## C24B5.4 – DUF1907 domain-containing protein in Caenorhabditis elegans [Q3Y402]

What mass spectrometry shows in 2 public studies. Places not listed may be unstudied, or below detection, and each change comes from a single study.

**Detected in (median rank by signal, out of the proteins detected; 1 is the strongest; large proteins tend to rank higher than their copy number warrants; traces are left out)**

  whole organism	no. 3600 of 5300 (1 study)

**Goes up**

  day 5 vs day 1 of adulthood, wild type — whole adult C. elegans worms — 2.1× (n=4)
  daf-2(e1370) vs wild type, both at day 15 of adulthood — whole adult C. elegans worms — 2× (n=4)